Protein HEXIM1 (Hexim1), Mus musculus

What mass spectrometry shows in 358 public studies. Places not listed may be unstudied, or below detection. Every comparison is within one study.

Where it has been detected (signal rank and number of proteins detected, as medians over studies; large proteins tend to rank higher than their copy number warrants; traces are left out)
* intestinal epithelial cells | rank 340 of 7300 (1 study)
* renal proximal tubule cells | rank 630 of 2000 (1 study)
* pluripotent stem cells | rank 1300 of 7000 (1 study)
* hepatoma cells | rank 1500 of 8600 (1 study)
* oocytes | rank 1100 of 3700 (1 study)
* skin fibroblasts | rank 1400 of 5400 (1 study)
* NIH-3T3 cells | rank 1400 of 5700 (5 studies, 1400 to 2600)
* BMA3.1A7 cells | rank 1400 of 5500 (1 study)
* marginal zone B cells | rank 1400 of 4900 (1 study)
* splenic marginal zone B cells | rank 1400 of 4900 (1 study)
* pancreatic cancer cells | rank 1700 of 7100 (1 study)
* large intestine | rank 1700 of 7300 (1 study)
* J774A.1 cells | rank 1600 of 5900 (1 study)
* Hoxb8-FL cells | rank 1100 of 2600 (1 study)
* hematopoietic progenitor cells | rank 1700 of 6600 (1 study)
* E0771 cells | rank 1600 of 6000 (1 study)
* mast cells | rank 1700 of 6600 (1 study)
* CGR8 cells | rank 1700 of 6000 (1 study)
* AML12 cells | rank 1400 of 4100 (3 studies, 840 to 2700)
* gonadal adipose tissue | rank 1800 of 6400 (1 study)
* Ba/F3 cells | rank 1600 of 4900 (3 studies, 1600 to 1700)
* AML cells | rank 1800 of 5600 (1 study)
* activated CD4+ T cells | rank 1600 of 4600 (2 studies, 1500 to 1700)
* pre-B cells | rank 1300 of 3000 (2 studies, 1300 to 1400)
* spinal cord neural stem cells | rank 1800 of 5400 (1 study)
* muscle stem cells | rank 1900 of 5900 (2 studies, 1300 to 2500)
* bone marrow inflammatory monocytes | rank 2000 of 6700 (1 study)
* immortalized bone marrow-derived macrophages | rank 1600 of 4400 (5 studies, 760 to 2800)
* NCU10K cells | rank 1500 of 3600 (1 study)
* pancreatic epithelial cells | rank 1800 of 5400 (1 study)
* dentate gyrus granule cell layer | rank 1500 of 3700 (1 study)
* cancer-associated fibroblasts | rank 1900 of 5500 (1 study)
* Th2 cells | rank 2200 of 7200 (2 studies, 1400 to 2900)
* spermatogonia | rank 2200 of 7300 (1 study)
* Hoxb8 progenitor cells | rank 1800 of 4800 (1 study)
* CD4+ T cells | rank 2200 of 7100 (7 studies, 1900 to 3600)
* kidney glomerulus | rank 2500 of 8800 (1 study)
* bone marrow pro/pre-B cells | rank 1700 of 4200 (1 study)
* posterior presomitic mesoderm | rank 2300 of 7400 (1 study)
* small cell lung cancer cells | rank 2100 of 5700 (1 study)
* glomeruli | rank 2700 of 9700 (1 study)
* B16-F10 cells | rank 2400 of 7400 (1 study)
* lung adenocarcinoma cells | rank 2100 of 5500 (1 study)
* CD8+ T cells | rank 2300 of 6700 (12 studies, middle half 2000 to 2700)
* midbrain | rank 2000 of 5100 (1 study)
* pancreatic cancer organoids | rank 2000 of 5100 (1 study)
* naive CD4+ T cells | rank 1800 of 3800 (3 studies, 700 to 2100)
* mammary tumor cells | rank 1500 of 2700 (1 study)
* embryonic stem cells | rank 2100 of 5200 (21 studies, middle half 1700 to 2500)
* glomerular endothelial cells | rank 1900 of 4000 (1 study)
* anterior presomitic mesoderm | rank 2600 of 7500 (1 study)
* podocytes | rank 2200 of 5500 (2 studies, 1800 to 2600)
* somites | rank 2600 of 7500 (1 study)
* intestinal crypts | rank 1900 of 3800 (2 studies, 1400 to 2300)
* Hepa 1-6 cells | rank 2400 of 6100 (2 studies, 1900 to 2900)
* peritoneal macrophages | rank 2500 of 6800 (1 study)
* B cells | rank 2500 of 6800 (2 studies)
* T cells | rank 2400 of 6100 (3 studies, 1800 to 2900)
* cultured microglia | rank 2600 of 7000 (1 study)
* mesangial cells | rank 1800 of 3500 (1 study)
* thymus | rank 2800 of 7800 (3 studies, 1400 to 2900)
* B16 cells | rank 2300 of 5600 (1 study)
* LLC cells | rank 2300 of 5500 (1 study)
* IMG microglial cells | rank 2800 of 7700 (2 studies, 2200 to 3400)
* fibroblasts | rank 2500 of 6400 (2 studies, 1900 to 3200)
* spleen T cells | rank 1800 of 3300 (1 study)
* spleen | rank 2800 of 7500 (9 studies, middle half 2400 to 2900)
* embryo head | rank 2800 of 7400 (1 study)
* hippocampal CA pyramidal cell layer | rank 2000 of 3800 (1 study)
* peritoneal exudate cells | rank 2200 of 4700 (1 study)
* cecum | rank 2100 of 4200 (1 study)
* activated splenocytes | rank 2400 of 5000 (1 study)
* MEF cells | rank 2400 of 5100 (1 study)
* ML-1 cells | rank 2900 of 7000 (1 study)
* skeletal muscle | rank 2400 of 5100 (4 studies, 2100 to 4000)
* gastruloids | rank 2400 of 5000 (1 study)
* BV-2 cells | rank 2700 of 6200 (3 studies, 860 to 3400)
* hepatocytes | rank 2500 of 5300 (2 studies, 600 to 4400)
* forebrain excitatory neurons | rank 2400 of 4700 (1 study)
* intestine | rank 3000 of 7600 (3 studies, 2100 to 3500)
* spleen B cells | rank 2700 of 5900 (2 studies, 2400 to 2900)
* liver sinusoidal endothelial cells | rank 2800 of 6500 (1 study)
* RAW264.7 cells | rank 2500 of 5100 (4 studies, 1500 to 3400)
* induced regulatory T cells | rank 2200 of 3800 (1 study)
* spermatocytes | rank 3000 of 7000 (1 study)
* colon epithelium (Mus musculus with Citrobacter rodentium) | rank 2800 of 6300 (1 study)
* MutuDC cells | rank 2800 of 6400 (1 study)
* ovary | rank 3000 of 6900 (2 studies, 2600 to 3400)
* lung | rank 2900 of 6500 (12 studies, middle half 2300 to 4100)
* CLU177 cells | rank 2300 of 4100 (1 study)
* subcutaneous white adipose tissue | rank 3100 of 7100 (2 studies, 1600 to 4600)
* retina | rank 2700 of 5300 (4 studies, 2100 to 3300)
* natural killer cells | rank 2500 of 4600 (2 studies, 2100 to 2900)
* intestinal organoids | rank 2500 of 4600 (3 studies, 1500 to 3100)
* bEnd.3 cells | rank 2800 of 5600 (1 study)
* activated B cells | rank 3300 of 7800 (2 studies, 2600 to 4000)
* microglia | rank 3000 of 6700 (4 studies, 1500 to 3400)
* bone marrow-derived dendritic cells | rank 2100 of 3200 (1 study)
* alveolar type 2 cells | rank 2300 of 3700 (1 study)
* tendon | rank 2000 of 3000 (2 studies, 1600 to 2500)
* iKras PDAC cells | rank 2700 of 5100 (1 study)
* tenocytes | rank 3000 of 6200 (1 study)
* naive CD8+ T cells | rank 2600 of 4700 (2 studies, 1800 to 3400)
* Pfa1 cells | rank 2400 of 4100 (1 study)
* spinal cord stem cell cultures | rank 2700 of 4900 (1 study)
* neural retina | rank 2800 of 5300 (1 study)
* embryonic fibroblasts | rank 3100 of 6500 (18 studies, middle half 2700 to 3500)
* immortalized macrophages | rank 2700 of 4900 (1 study)
* neural stem cells | rank 2400 of 4000 (3 studies, 1400 to 2800)
* inhibitory forebrain neurons | rank 2400 of 3800 (1 study)
* kidney | rank 3000 of 6200 (14 studies, middle half 2500 to 3800)
* mini-oocytes | rank 3000 of 6000 (1 study)
* small intestine | rank 3100 of 6000 (2 studies, 1800 to 4300)
* bone marrow | rank 3500 of 7600 (2 studies, 2800 to 4100)
* T-cell blasts | rank 2500 of 4100 (1 study)
* preMegE bone marrow progenitors | rank 2600 of 4200 (1 study)
* leukemia stem cells | rank 3100 of 6100 (2 studies, 2500 to 3700)
* diaphragm | rank 3100 of 6100 (1 study)
* stomach | rank 3500 of 7700 (3 studies, 2400 to 4600)
* lung neutrophils | rank 2500 of 3800 (1 study)
* glomerulus | rank 3200 of 6300 (3 studies, 1800 to 3900)
* C2C12 myotubes | rank 2500 of 3800 (3 studies, 2200 to 3500)
* bone marrow neutrophils | rank 2700 of 4200 (1 study)
* γδT17 cells | rank 3200 of 6100 (1 study)
* striatum | rank 3400 of 7000 (2 studies, 2100 to 4700)
* retinal progenitor cells | rank 2800 of 4700 (1 study)
* pancreatic islets | rank 3500 of 7200 (4 studies, 2800 to 4400)
* Paneth cells (Mus musculus with Salmonella enterica) | rank 2800 of 4600 (1 study)
* testis | rank 3900 of 8900 (2 studies, 2700 to 5100)
* cerebral cortex | rank 3400 of 6800 (5 studies, 1400 to 4600)
* liver | rank 3200 of 6000 (35 studies, middle half 2800 to 3800)
* head | rank 3200 of 5800 (1 study)
* lung tumor | rank 3000 of 5000 (2 studies, 2300 to 3600)
* blood progenitor cells | rank 3800 of 8300 (1 study)
* splenic red pulp macrophages | rank 3400 of 6400 (1 study)
* kidney medullary cells | rank 2800 of 4200 (1 study)
* C2C12 cells | rank 3300 of 6100 (2 studies, 2300 to 4300)
* embryonic cerebral cortex | rank 3300 of 6200 (2 studies, 3100 to 3600)
* cerebellum | rank 3600 of 6900 (3 studies, 2900 to 4700)
* round spermatids | rank 3600 of 7000 (1 study)
* neuroblastoma tumor | rank 3900 of 8200 (2 studies, 3100 to 4700)
* kidney tubules | rank 3400 of 6100 (2 studies, 2300 to 4500)
* Neuro-2a cells | rank 3600 of 6900 (3 studies, 2300 to 4100)
* Paneth cells | rank 2900 of 4600 (1 study)
* femur | rank 3400 of 6200 (1 study)
* embryo | rank 3300 of 5700 (1 study)
* cytotoxic T cells | rank 3600 of 6600 (5 studies, 2900 to 3800)
* paw skin | rank 3700 of 6900 (2 studies, 3500 to 4000)
* MIN6 cells | rank 4100 of 8300 (1 study)
* colon epithelial cells | rank 3400 of 5800 (4 studies, 3100 to 3800)
* left atrium | rank 3400 of 5500 (1 study)
* colon (Mus musculus with Citrobacter rodentium) | rank 3200 of 4700 (1 study)
* lymph node T cells | rank 3800 of 7000 (1 study)
* primary myoblasts | rank 3300 of 5000 (2 studies, 2500 to 4000)
* mIMCD-3 cells | rank 3300 of 5100 (2 studies, 3100 to 3500)
* preCFU-E bone marrow progenitors | rank 3100 of 4400 (1 study)
* cortical neurons | rank 3700 of 6200 (4 studies, 1800 to 4300)
* bone marrow-derived macrophages | rank 3700 of 6300 (6 studies, 2500 to 3900)
* right atrium | rank 3500 of 5500 (2 studies, 3400 to 3500)
* lung fibroblasts | rank 4000 of 7100 (1 study)
* forearm bone | rank 3800 of 6400 (1 study)
* pelvis | rank 3700 of 6100 (1 study)
* adipose tissue | rank 3800 of 6500 (1 study)
* cortical neurons (Mus musculus with West Nile virus) | rank 3300 of 4800 (1 study)
* calvarial osteoblasts | rank 3300 of 4800 (1 study)
* peritoneal mast cells | rank 3300 of 4700 (1 study)
* N9 microglia | rank 3800 of 6300 (1 study)
* hippocampus | rank 4000 of 6900 (6 studies, 3400 to 5100)
* preosteoclasts | rank 3600 of 5600 (1 study)
* proximal colon | rank 3700 of 5900 (1 study)
* astrocytes | rank 4000 of 6800 (2 studies, 3900 to 4000)
* colon | rank 4400 of 8200 (4 studies, 2500 to 5000)
* neocortex | rank 3500 of 5100 (1 study)
* ileum | rank 3900 of 6100 (1 study)
* LM3 cells | rank 3800 of 5800 (1 study)
* distal colon | rank 3900 of 6000 (1 study)
* NSC-34 cells | rank 4100 of 6300 (1 study)
* blood myeloid cells | rank 4000 of 6000 (1 study)
* dorsal root ganglion | rank 4900 of 8800 (2 studies)
* hypothalamus | rank 4200 of 6300 (1 study)
* pancreas | rank 4500 of 7400 (2 studies, 4300 to 4700)
* brown adipose tissue | rank 4400 of 7000 (2 studies, 3500 to 5300)
* brain | rank 4700 of 7600 (9 studies, middle half 3900 to 5000)
* prefrontal cortex | rank 4300 of 6400 (1 study)
* cardiac outflow tract | rank 4300 of 6200 (1 study)
* MH22a cells | rank 4300 of 6300 (1 study)
* forebrain | rank 4800 of 7600 (1 study)
* gonadal white adipocytes | rank 5200 of 7600 (1 study)
* thoracic aorta | rank 5400 of 7900 (1 study)
* spinal cord macrophages | rank 5700 of 8400 (1 study)
* thalamus | rank 6100 of 8800 (1 study)

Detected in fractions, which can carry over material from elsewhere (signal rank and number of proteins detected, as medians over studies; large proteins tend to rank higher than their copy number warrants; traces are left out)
* embryonic stem cells, chromatin | rank 980 of 3500 (3 studies, 400 to 1500)
* stem cells, chromatin | rank 1200 of 4300 (1 study)
* early differentiated embryonic stem cells, chromatin | rank 1200 of 4200 (1 study)
* embryonic stem cells, nucleus | rank 1600 of 6700 (1 study)
* kidney, nuclear extract | rank 1600 of 7200 (1 study)
* liver, nuclear extract | rank 1700 of 6500 (1 study)
* brain microvessels, microvascular fragments | rank 2200 of 9100 (1 study)

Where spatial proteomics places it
* endoplasmic reticulum (UniProt gives nucleus and cytoplasm) | cortical neurons, primary neurons
* nucleus | liver

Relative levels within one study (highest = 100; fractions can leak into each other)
* thymus 100, spleen 26
* microglia 100, BV-2 cells 32, cultured microglia 30
* kidney 100, subcutaneous white adipose tissue 80, gonadal adipose tissue 65, large intestine 65, down to bone marrow 35
* fractions of neural stem cells: cytosol 100, whole 60, nucleus 21

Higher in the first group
* lysolecithin lesion at 14 dpi vs no injection, in corpus callosum of mice: 1.5× (n=5)
* oxaliplatin (50 uM, 48 h) vs vehicle, in cultured dorsal root ganglion explants of adult wild-type mice: 1.6× (n=4)
* serum/LIF steady state vs 2iL ground state, in mouse E14Tg2a embryonic stem cells: 2× (n=3)
* 2iL to serum/LIF for 1 day vs 2iL, in mouse E14Tg2a embryonic stem cells: 2× (n=3)
* PD0325901 only (CHIR99021 withdrawn) for 1 day vs 2iL, in mouse E14Tg2a embryonic stem cells: 1.8× (n=3)
* wild-type Citrobacter rodentium infection vs uninfected, in intestinal epithelial cells isolated from the colon of mice: 1.6× (n=2)
* late 2-cell embryo vs late 1-cell embryo, in mouse oocytes and preimplantation embryos: quantified only in late 2-cell (n=3)
* osmotic stress (sucrose 450 mosm/L, 24 h) vs control medium, both mock transfected, in mouse embryonic fibroblast (MEF) cells: 2.3× (n=5)
* osmotic stress (sucrose 450 mosm/L, 24 h) vs control medium, both Bpgm knockdown, in mouse embryonic fibroblast (MEF) cells: 2.1× (n=5)
* tirapazamine-resistant subline (kept in 5 µM tirapazamine) vs parental line, in mouse MH22a hepatoma cells: 1.4× (n=3)

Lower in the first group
* leukemia with heterozygous mutant IL7R vs control pro/pre-B cells, in sorted CD45-intermediate B220-intermediate IgM-negative pro- and pre-B cell precursors from bone marrow of mice: 1.6× (n=3)
* high-fat diet vs normal chow diet, in interscapular brown adipose tissue of mice: 1.5× (n=4)
* wild-type C. rodentium-attached cells (6 dpi) vs uninfected, in EpCAM+ colonic epithelial cells sorted from distal colon of C57BL/6 mice: 1.4× (n=3)
* CRM12 C. rodentium-attached cells (6 dpi) vs uninfected, in EpCAM+ colonic epithelial cells sorted from distal colon of C57BL/6 mice: 1.4× (n=3)
* day 3 vs day 0 of reprogramming, CYLD-deficient, in mouse embryonic fibroblasts and early iPSC colonies during reprogramming with Yamanaka factors: 1.6× (n=3)
* 72 h of epiblast-like cell induction vs untreated, in mouse embryonic stem cells (E14TG2a) differentiated towards epiblast-like cells: 1.6× (n=4)
* 96 h vs 0 h, in mouse embryonic stem cell-derived gastruloids: 1.5× (n=3)
* 120 h vs 0 h, in mouse embryonic stem cell-derived gastruloids: 2× (n=3)
* 72 h vs 0 h, in mouse embryonic stem cell-derived gastruloids: 1.7× (n=3)
* day 4 neutrophils vs day 0 progenitors, control cells, in neutrophils differentiated from mouse Hoxb8 cells for 4 days vs mouse Hoxb8 cell-derived progenitors, before differentiation: 4.2× (n=3)
* 4 weeks vs 1 week of age, in kidney of C57BL/6J mice: 1.5× (n=10)
* Slc33a1 knockout with empty vector vs Slc33a1 cDNA add-back, in Slc33a1 knockout KPK mouse lung cancer cells: 1.5× (n=3)
* Slc6a6 (TauT) knockout vs wild type, in Lin-negative leukemia stem cells sorted from spleens of leukemic mice: 1.6× (n=5)
* cycloheximide vs control, in mouse NIH/3T3 fibroblasts: 5.3× (n=4)
* postnatal day 10 vs day 5, in oocytes isolated from mouse ovaries: quantified only in P5 (n=6)
* beta-cell Vps41 knockout vs floxed control, in pancreatic islets of female mice: 2.2× (n=3)
* 24 h 2D culture of primary hepatocytes vs whole liver, in primary hepatocytes isolated from liver of adult male C57BL/6NTac mice and 2D-cultured vs liver of adult male C57BL/6NTac mice: 6.5× (n=8)
* zygotene vs leptotene spermatocytes, in sorted male germ cells from mouse testis: 1.7× (n=3)

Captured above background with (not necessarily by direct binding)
* HDAC6 pull-down in wild-type vs HDAC6 knockout cells, both unstressed, in anti-HDAC6 pull-downs from mouse fibroblast cells: 2.2× (n=3)
* TRAK RNA probe pull-down vs FLUC RNA probe pull-down, in lysates of differentiated mouse Neuro-2a cells: 2× (n=4)
* MCM2-TurboID pull-down vs control, in streptavidin pull-downs of biotinylated proteins from S-phase synchronized mouse NIH3T3 cells: 3.8× (n=2)
* POLE3-TurboID pull-down vs control, in streptavidin pull-downs of biotinylated proteins from S-phase synchronized mouse NIH3T3 cells: 3.8× (n=2)
* Biotin-pd7SK pull-down vs scrambled Biotin-scr control, in streptavidin pull-downs with biotinylated RNA oligonucleotides from lysate of mouse NSC-34 cells: quantified only in 7SK pull-down (n=3)

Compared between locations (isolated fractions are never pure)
* distal vs proximal colon epithelium, in Mus musculus: 1.6× lower (n=4)
* BFP-positive vs reporter-negative cells, in FACS-sorted cells from mouse embryonic stem cell-derived gastruloids: 1.8× higher (n=3)
* kidney vs brain, in Mus musculus: 1.3× higher (n=2)
* kidney vs liver, ZT7, in Mus musculus nuclear extract: 1.6× higher (n=3)
* lung vs liver, ZT7, in Mus musculus nuclear extract: 1.7× lower (n=3)
* nucleus vs whole cell input, in mouse neural stem cells: 2.9× lower (n=4)
* nucleus vs cytosol, in mouse neural stem cells: 4.8× lower (n=4)
* thymus vs spleen, in Mus musculus: 3× higher (n=3)

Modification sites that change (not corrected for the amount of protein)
* S103 phosphorylation (Q8R409): 72 h of epiblast-like cell induction vs untreated, in mouse embryonic stem cells (E14TG2a) differentiated towards epiblast-like cells: 2.3× lower (n=4)
* S103 phosphorylation (Q8R409): day 3 vs day 1 after plating, wild-type Erk1, in mouse NIH3T3 cell clones stably expressing human Erk1: 2.3× higher (n=3)
* S103 phosphorylation (Q8R409): day 3 vs day 1 after plating, Erk1 R84H, in mouse NIH3T3 cell clones stably expressing human Erk1: 2× higher (n=3)
* S114 phosphorylation (Q8R409): dexamethasone vs untreated, both unstimulated, in mouse 3T3-L1 adipocytes differentiated in culture: 3.3× higher (n=4)
* S249 phosphorylation (Q8R409): 32 °C vs 37 °C, both in 350 mOsm/l medium, in quiescent primary lung fibroblasts from mice, grown to confluence in culture: 1.6× higher (n=2)
* S52 phosphorylation (Q8R409): insulin (100 nM, 10 min) vs no insulin, in control cells, in mouse 3T3-L1 adipocytes differentiated in culture: 2.4× higher (n=6)
* S52 phosphorylation (Q8R409): insulin (100 nM, 10 min) vs no insulin, in dexamethasone-treated cells, in mouse 3T3-L1 adipocytes differentiated in culture: 4× higher (n=4)
* S52 phosphorylation (Q8R409): insulin (100 nM, 10 min) vs no insulin, in TNF-treated cells, in mouse 3T3-L1 adipocytes differentiated in culture: 1.8× higher (n=4)
* S52 phosphorylation (Q8R409): insulin (100 nM, 10 min) vs no insulin, in MPQ-treated cells, in mouse 3T3-L1 adipocytes differentiated in culture: 2.7× higher (n=4); this study has 3 more such comparisons
* S52 phosphorylation (Q8R409): quizartinib (24 h) vs untreated, in mouse Ba/F3 cells expressing FLT3-ITD with the insertion in the juxtamembrane domain: 2.3× higher (n=4)